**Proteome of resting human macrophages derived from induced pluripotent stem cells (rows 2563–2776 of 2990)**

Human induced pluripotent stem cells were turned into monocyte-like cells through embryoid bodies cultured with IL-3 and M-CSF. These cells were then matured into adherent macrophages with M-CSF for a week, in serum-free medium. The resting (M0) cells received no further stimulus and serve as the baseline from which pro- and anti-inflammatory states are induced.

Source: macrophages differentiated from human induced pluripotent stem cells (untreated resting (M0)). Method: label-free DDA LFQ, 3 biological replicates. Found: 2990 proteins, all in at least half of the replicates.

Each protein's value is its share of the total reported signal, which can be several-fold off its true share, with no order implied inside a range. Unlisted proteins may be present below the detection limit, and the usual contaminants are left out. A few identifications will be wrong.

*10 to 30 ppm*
* ABCF3 [Q9NUQ8]
* AP1S1 [P61966]
* ARAF [P10398]
* ARL15 [Q9NXU5]
* ATP11A [P98196]
* ATP6V0A2 [Q9Y487]
* BABAM1 [Q9NWV8]
* BAG1 [Q99933]
* CALD1 [Q05682]
* CD58 [P19256]
* CD81 [P60033]
* CLPTM1L [Q96KA5]
* CNK3/IPCEF1/IPCEF1 [G9CGD6]
* COMMD1 [Q8N668]
* COPS3 [Q9UNS2]
* COQ5 [Q5HYK3]
* CSF1R [P07333]
* CTPS2 [Q9NRF8]
* CUL4B [Q13620]
* DCK [P27707]
* DECR2 [Q9NUI1]
* DERL1 [Q9BUN8]
* DNAJC10 [Q8IXB1]
* DOK1 [Q99704]
* DTX3L [Q8TDB6]
* EEFSEC [P57772]
* EIF1AD [Q8N9N8]
* EML2 [O95834]
* ETFDH [Q16134]
* EXOC7 [Q9UPT5]
* FHL3 [Q13643]
* FIBP [O43427]
* FXR2 [P51116]
* GNA11 [P29992]
* GRWD1 [Q9BQ67]
* GSK3A [P49840]
* GSTZ1 [O43708]
* HECTD3 [Q5T447]
* HLA-C [P10321]
* HLA-DMB [P28068]
* HSDL1 [Q3SXM5]
* IBA57 [Q5T440]
* IL1RN [P18510]
* IMPDH1 [P20839]
* KGD4 [P82909]
* LMF2 [Q9BU23]
* LRCH1 [Q9Y2L9]
* LSM12 [Q3MHD2]
* LYPLA2 [O95372]
* MAD1L1 [Q9Y6D9]
* MAN1A1 [P33908]
* MFSD10 [Q14728]
* MLKL [Q8NB16]
* MMS19 [Q96T76]
* MROH1 [Q8NDA8]
* MRPL18 [Q9H0U6]
* MRPL21 [Q7Z2W9]
* MRPL22 [Q9NWU5]
* MRPL28 [Q13084]
* MRPL30 [Q8TCC3]
* MRPL34 [Q9BQ48]
* MRPL46 [Q9H2W6]
* MRPL48 [Q96GC5]
* MRPS17 [Q9Y2R5]
* MTHFS [P49914]
* NASP [P49321]
* NDUFA11 [Q86Y39]
* NUP107 [P57740]
* OAS2 [P29728]
* ORMDL1/ORMDL2/ORMDL3 [Q9P0S3]
* PARP4 [Q9UKK3]
* PIK3R4 [Q99570]
* PIP4P2 [Q8N4L2]
* PLD1 [Q13393]
* PLEKHA2 [Q9HB19]
* PPP1R12C [Q9BZL4]
* PPP4R1 [Q8TF05]
* PRRC1 [Q96M27]
* PTER [Q96BW5]
* RAB29 [O14966]
* RABGEF1 [Q9UJ41]
* RASSF5 [Q8WWW0]
* RBM26 [Q5T8P6]
* REL [Q04864]
* RHBDF2 [Q6PJF5]
* RPF2 [Q9H7B2]
* RPL7L1 [Q6DKI1]
* RTN2 [O75298]
* SDHC [Q99643]
* SERPING1 [P05155]
* SIGLEC9 [Q9Y336]
* SKIC2 [Q15477]
* SLC12A7 [Q9Y666]
* SLC25A12 [O75746]
* SLC25A4 [P12235]
* SLC27A4 [Q6P1M0]
* SLC31A1 [O15431]
* SLC36A1 [Q7Z2H8]
* SMAD2 [Q15796]
* SNX30 [Q5VWJ9]
* SP100 [P23497]
* SPAG7 [O75391]
* SRGAP2/SRGAP2B/SRGAP2C [O75044]
* SRSF10 [O75494]
* SRSF11 [Q05519]
* STAG2 [Q8N3U4]
* SUMF1 [Q8NBK3]
* SUMF2 [Q8NBJ7]
* SUPT5H [O00267]
* SURF1 [Q15526]
* TARS2 [Q9BW92]
* TBC1D10B [Q4KMP7]
* TBCE [Q15813]
* THOC6 [Q86W42]
* TLR2 [O60603]
* TLR8 [Q9NR97]
* TRIP10 [Q15642]
* TUBGCP3 [Q96CW5]
* TXNRD2 [Q9NNW7]
* UBA7 [P41226]
* USP47 [Q96K76]
* VKORC1L1 [Q8N0U8]
* VPS51 [Q9UID3]
* VPS53 [Q5VIR6]
* VPS8 [Q8N3P4]
* WBP11 [Q9Y2W2]
* WDR7 [Q9Y4E6]
* XRCC4 [Q13426]
* YIF1A [O95070]
* YIPF3 [Q9GZM5]
* ZNF326 [Q5BKZ1]
* ZW10 [O43264]

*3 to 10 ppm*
* ABCC1 [P33527]
* ABHD6 [Q9BV23]
* ALDH1L2 [Q3SY69]
* ALDH3A2 [P51648]
* ARIH1 [Q9Y4X5]
* ATE1 [O95260]
* BLOC1S4 [Q9NUP1]
* BLTP3A [Q6BDS2]
* BMP2K [Q9NSY1]
* C11orf98 [E9PRG8]
* C3orf38 [Q5JPI3]
* CACNA1S [Q13698]
* CBLB [Q13191]
* CLASP2 [O75122]
* CLN3 [Q13286]
* DBR1 [Q9UK59]
* DCPS [Q96C86]
* DENND4B [O75064]
* DHX38 [Q92620]
* DICER1 [Q9UPY3]
* DOK2 [O60496]
* DTD1 [Q8TEA8]
* EBNA1BP2 [Q99848]
* EMC10 [Q5UCC4]
* ERBIN [Q96RT1]
* FRMD8/FRMD8P1 [Q9BZ67]
* GGA2 [Q9UJY4]
* GOLGA2 [Q08379]
* GOLGB1 [Q14789]
* HLA-DRB1 [P01911]
* ILKAP [Q9H0C8]
* ITGA6 [P23229]
* LGALS8 [O00214]
* LRMDA [Q9H2I8]
* LSM1 [O15116]
* MARK2 [Q7KZI7]
* MIPEP [Q99797]
* MMP9 [P14780]
* MRPL13 [Q9BYD1]
* MRPL4 [Q9BYD3]
* MRPL40 [Q9NQ50]
* MRPL55 [Q7Z7F7]
* MT-ND4 [P03905]
* MVK [Q03426]
* NDUFA6 [P56556]
* NDUFB7 [P17568]
* NEU1 [Q99519]
* NIF3L1 [Q9GZT8]
* NTPCR [Q9BSD7]
* NUCKS1 [Q9H1E3]
* OVCA2 [Q8WZ82]
* PAK1 [Q13153]
* PAXX [Q9BUH6]
* PIP4K2B [P78356]
* PPP2R5A [Q15172]
* PRPF3 [O43395]
* PTGR3 [Q8N4Q0]
* PTP4A2/PTP4A1 [Q12974]
* RAD21 [O60216]
* RASA3 [Q14644]
* RNF170 [Q96K19]
* RRP1 [P56182]
* SEC16A [O15027]
* SLC35E1 [Q96K37]
* SMARCE1 [Q969G3]
* SPATA20 [Q8TB22]
* STRIP1 [Q5VSL9]
* SUPV3L1 [Q8IYB8]
* TCEAL3/TCEAL5 [Q969E4]
* TGFB1 [P01137]
* TK2 [O00142]
* TMX2 [Q9Y320]
* TRA2A [Q13595]
* TRADD [Q15628]
* TUBA1C [Q9BQE3]
* U2SURP [O15042]
* UBTF [P17480]
* UEVLD [Q8IX04]
* USP39 [Q53GS9]
* VSIG4 [Q9Y279]
* ZFR [Q96KR1]
* ZRANB2 [O95218]